== Mus musculus Pctp (Phosphatidylcholine transfer protein) ==

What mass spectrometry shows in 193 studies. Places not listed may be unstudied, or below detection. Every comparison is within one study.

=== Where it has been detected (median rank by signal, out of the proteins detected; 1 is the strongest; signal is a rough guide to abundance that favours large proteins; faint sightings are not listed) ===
  mini-oocytes: rank 730 of 6000 (1 study)
  liver: rank 1300 of 4800 (80 studies, middle half 1000 to 1500)
  primary hepatocytes: rank 1400 of 4900 (2 studies, 150 to 2600)
  hepatocytes: rank 2000 of 6600 (3 studies, 980 to 3300)
  bone marrow-derived macrophages (Mus musculus with Mycobacterium avium): rank 1200 of 2100 (1 study)
  nucleus pulposus: rank 1700 of 4300 (1 study)
  quadriceps muscle: rank 1800 of 4700 (2 studies, 200 to 3400)
  pancreatic islets: rank 2500 of 8400 (3 studies, 2100 to 2700)
  cultured microglia: rank 2300 of 7000 (1 study)
  macrophages: rank 2000 of 5500 (2 studies, 2000 to 2100)
  BV-2 cells: rank 2500 of 8100 (1 study)
  bone marrow-derived macrophages: rank 2200 of 6200 (8 studies, middle half 2000 to 2800)
  peritoneal mast cells: rank 1900 of 4700 (1 study)
  Hoxb8-derived macrophages: rank 2000 of 5100 (2 studies, 2000 to 2100)
  splenic red pulp macrophages: rank 2300 of 6400 (1 study)
  kidney tubules: rank 2200 of 6100 (2 studies, 2100 to 2400)
  testis: rank 2600 of 8400 (3 studies, 2200 to 3600)
  peritoneal macrophages: rank 2400 of 6800 (1 study)
  leukemia stem cells: rank 2300 of 6100 (2 studies, 1900 to 2700)
  mast cells: rank 2500 of 6600 (1 study)
  full-grown oocytes: rank 2000 of 4200 (1 study)
  skeletal muscle: rank 2000 of 4200 (4 studies, 1400 to 2800)
  marginal zone B cells: rank 2200 of 4900 (1 study)
  splenic marginal zone B cells: rank 2200 of 4900 (1 study)
  round spermatids: rank 2500 of 6100 (2 studies, 2100 to 2900)
  colon: rank 2600 of 6800 (4 studies, 2000 to 6200)
  rectus femoris muscle: rank 1700 of 2700 (1 study)
  Paneth cells (Mus musculus with Salmonella enterica): rank 2200 of 4600 (1 study)
  kidney: rank 2500 of 5800 (10 studies, middle half 2100 to 2900)
  IMG microglial cells: rank 2900 of 7700 (2 studies, 2600 to 3200)
  microglia: rank 2700 of 6300 (7 studies, 2100 to 3800)
  Paneth cells: rank 2400 of 4600 (1 study)
  visceral adipose tissue: rank 2800 of 6300 (2 studies, 1700 to 3800)
  jejunum: rank 3100 of 7600 (2 studies, 1700 to 4400)
  brown adipose tissue: rank 2700 of 6000 (5 studies, 2500 to 3400)
  cytotoxic T cells: rank 3000 of 6800 (2 studies, 2700 to 3200)
  bone marrow inflammatory monocytes: rank 3000 of 6700 (1 study)
  adipose tissue: rank 2900 of 6500 (1 study)
  preosteoclasts: rank 2800 of 5600 (1 study)
  B16-F10 cells: rank 3200 of 7400 (1 study)
  muscle: rank 2200 of 3500 (1 study)
  lung: rank 3300 of 7400 (8 studies, middle half 2600 to 4400)
  alveolar macrophages: rank 2500 of 4000 (1 study)
  lung neutrophils: rank 2500 of 4200 (1 study)
  sciatic nerve: rank 3300 of 7000 (3 studies, 2900 to 3900)
  peritoneal exudate cells: rank 2800 of 4700 (1 study)
  intestine: rank 3200 of 6200 (2 studies, 2800 to 3700)
  subcutaneous adipose tissue: rank 3800 of 8700 (1 study)
  cortex: rank 3400 of 6700 (1 study)
  natural killer cells: rank 2900 of 4600 (1 study)
  subcutaneous white adipose tissue: rank 3500 of 6900 (2 studies, 2900 to 4100)
  left ventricle: rank 3000 of 5100 (2 studies, 2700 to 3300)
  pancreas: rank 3700 of 7400 (2 studies, 3400 to 3900)
  B16 cells: rank 3200 of 5600 (1 study)
  immortalized bone marrow-derived macrophages: rank 3100 of 5400 (2 studies, 2800 to 3500)
  spinal cord: rank 3600 of 6900 (1 study)
  right ventricle: rank 3100 of 4900 (1 study)
  epididymal white adipose tissue: rank 3600 of 6700 (2 studies, 3400 to 3800)
  head: rank 3300 of 5800 (1 study)
  spleen: rank 4100 of 8200 (6 studies, 2200 to 5400)
  small intestine: rank 3800 of 6900 (1 study)
  heart: rank 3300 of 4800 (5 studies, 2500 to 3800)
  astrocytes: rank 3700 of 6100 (1 study)
  dorsal root ganglion: rank 4500 of 8800 (2 studies, 3900 to 5200)
  spinal cord macrophages: rank 4500 of 8400 (1 study)
  AML cells: rank 3700 of 5600 (1 study)
  colon epithelial cells: rank 4500 of 7700 (1 study)
  ovary: rank 4500 of 7900 (1 study)
  spermatogonia: rank 4500 of 7300 (1 study)
  glomeruli: rank 5200 of 9700 (1 study)
  blood myeloid cells: rank 4200 of 6000 (1 study)
  gonadal white adipocytes: rank 4700 of 7600 (1 study)
  kidney glomerulus: rank 5100 of 8800 (1 study)
  blood progenitor cells: rank 5000 of 8300 (1 study)
  B cells: rank 4800 of 7200 (2 studies, 4700 to 4900)
  brain: rank 5900 of 11000 (1 study)
  intestinal epithelial cells: rank 4900 of 7300 (1 study)
  spermatocytes: rank 4800 of 7000 (1 study)
  large intestine: rank 4900 of 7300 (1 study)
  forebrain: rank 5000 of 7600 (1 study)
  Hepa 1-6 cells: rank 5100 of 7800 (1 study)
  stomach: rank 4900 of 7100 (1 study)
  hepatoma cells: rank 5400 of 8600 (1 study)
  CD4+ T cells: rank 4900 of 7100 (2 studies)
  CD8+ T cells: rank 5300 of 7700 (3 studies, 3700 to 5300)

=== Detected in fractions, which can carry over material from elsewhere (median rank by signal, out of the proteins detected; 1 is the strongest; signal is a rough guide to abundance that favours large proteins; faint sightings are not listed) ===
  liver, cytoplasm: rank 940 of 6600 (1 study)
  liver, membranes: rank 980 of 3500 (1 study)
  gonadal white adipocytes, culture medium: rank 2000 of 6900 (1 study)
  bone marrow, cytoplasm: rank 2400 of 8000 (1 study)

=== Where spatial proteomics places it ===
  cytoplasm: liver

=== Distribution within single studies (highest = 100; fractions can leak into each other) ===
  liver 100, kidney 46, brain 17
  sciatic nerve 100, dorsal root ganglion 57, dorsal spinal cord 46, paw skin 37
  fractions of neural stem cells: cytosol 100, whole 60, nucleus 5

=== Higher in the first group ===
  mouse CD8 T cells activated and expanded in culture for 8 days; Dot1l knockout vs wild type: 1.7× (n=4)
  mouse embryonic stem cell-derived gastruloids; 120 h vs 0 h: 1.7× (n=3)
  mouse embryonic stem cell-derived gastruloids; 72 h vs 0 h: 2× (n=3)
  mouse embryonic stem cell-derived gastruloids; 96 h vs 0 h: 1.6× (n=3)
  medium conditioned for 24 h by gonadal white adipose tissue adipocytes from high-fat-diet-fed mice; medium from Atg7 knockout adipocytes vs medium from wild type adipocytes, both on high-fat diet: 2× (n=4)
  liver tissue of adult male C57BL/6N mice on a high-fat diet vs liver tissue of adult male C57BL/6N mice on a chow diet; high-fat diet vs chow diet, both vehicle-treated: 1.7× (n=3)
  liver of female Lal-/- (lysosomal acid lipase-deficient) mice; lanifibranor (30 mg/kg, 21 days) vs vehicle: 2.5× (n=4)
  cultured primary mouse mast cells; IgE and IL-4 vs untreated: 1.7× (n=4)
  cultured primary mouse mast cells; IgE, IL-4 and IL-33 vs untreated: 1.9× (n=4)
  oocyte-like cells (mini-oocytes) induced in culture from mouse embryonic stem cells vs fully grown oocytes collected from ovaries of mice; 4F mini-oocytes (day 21) vs in vivo fully grown oocytes: 3.9× (n=3)
  oocyte-like cells (mini-oocytes) induced in culture from mouse embryonic stem cells vs fully grown oocytes collected from ovaries of mice; 8F mini-oocytes (day 21) vs in vivo fully grown oocytes: 3.4× (n=3)
  pancreatic islets of female mice; beta-cell Vps41 knockout vs floxed control: 1.6× (n=3)
  sciatic nerve of C57BL/6J mice; 14-week-old vs 4-week-old females: 2.1× (n=3)
  subcutaneous white adipose tissue of male C57BL/6J mice; cold (5 °C) vs thermoneutral (30 °C), 3 weeks: 2× (n=5)

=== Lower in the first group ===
  primary B cells from mouse lymph nodes; activated vs naive: 2.1× (n=3)
  B cells purified from lymph nodes of adult C57BL/6 mice; anti-CD40 + IL-4 (40 h) vs naive: 3.2× (n=3)
  B cells purified from lymph nodes of adult C57BL/6 mice; anti-IgM (40 h) vs naive: 3.4× (n=3)
  B cells purified from lymph nodes of adult C57BL/6 mice; anti-IgM + anti-CD40 (40 h) vs naive: 3× (n=3)
  B cells purified from lymph nodes of adult C57BL/6 mice; anti-IgM + anti-CD40 + IL-4 (40 h) vs naive: 6.9× (n=3)
  B cells purified from lymph nodes of adult C57BL/6 mice; anti-IgM + IL-4 (40 h) vs naive: 11× (n=3)
  CD8+ T cells from wild-type mice; CD3/CD28 stimulation for 48 h vs not stimulated, Foxk1 knockout: 3.5× (n=4)
  cultured mouse cells with wild-type ZNG1; Beng50 vs untreated, wild-type cells: 1.7× (n=4)
  mouse embryonic stem cell-derived gastruloids; 48 h vs 0 h: quantified only in 0 h (n=3)
  intestinal epithelial cells isolated from the colon of mice; wild-type Citrobacter rodentium infection vs uninfected: 1.7× (n=2)
  liver of C57BL/6N-background mice; Apc/Smad4 intestinal cancer cachexia vs wild-type littermates, females: 1.5× (n=2)
  liver of mice; HPRT1 DsiRNA lipid nanoparticles vs no lipid nanoparticles, wild type: 1.5× (n=3)
  livers of adult female mice after 24 h fasting; hepatocyte Tsc1 knockout with RagA GTP vs wild type: 1.6× (n=4)
  liver of mice; liver-specific Lonp1 knockout vs wild type: 2.1× (n=3)
  liver of adult mice fed a high-fat, high-fructose, high-cholesterol (HFFC) diet; arachidonic acid-rich ARASCO oil diet vs standard HFFC diet, in Faah S268D knock-in mice: 1.6× (n=7)
  liver of adult male CD2F1 mice; C26 tumour-bearing cachexia vs PBS control, both vehicle-treated: 1.8× (n=4)
  liver of mice; long-acting glucagon analogue vs vehicle, chow diet: 2.2× (n=4)
  oocytes isolated from mouse ovaries; postnatal day 10 vs day 5: 2.5× (n=6)
  quadriceps muscle of young mice; voluntary wheel running vs sedentary, female mice at ZT16: 1.8× (n=3)

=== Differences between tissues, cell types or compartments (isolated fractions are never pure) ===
  FACS-sorted cells from mouse embryonic stem cell-derived gastruloids; RFP-positive vs reporter-negative cells: 1.9× higher (n=3)
  Mus musculus; kidney vs brain: 2.7× higher (n=2)
  Mus musculus nuclear extract; kidney vs liver, ZT4: 3.4× lower (n=3)
  Mus musculus nuclear extract; kidney vs liver, ZT7: 1.7× lower (n=3)
  Mus musculus nuclear extract; kidney vs liver, ZT10: 7.5× lower (n=3)
  hepatocytes sorted by CD73 and E-cadherin from mouse liver; lobule layer 8 vs lobule layer 1: 1.6× lower (n=5)
  Mus musculus; liver vs brain: 5.9× higher (n=2)
  Mus musculus nuclear extract; lung vs liver, ZT7: 3.4× lower (n=3)
  Mus musculus nuclear extract; lung vs liver, ZT10: 13× lower (n=3)
  mouse neural stem cells; nucleus vs whole cell input: 7.6× lower (n=4)
  mouse neural stem cells; nucleus vs cytosol: 13× lower (n=4)
  Mus musculus; sorted mast cells vs total peritoneal exudate cells: 3.1× higher (n=6)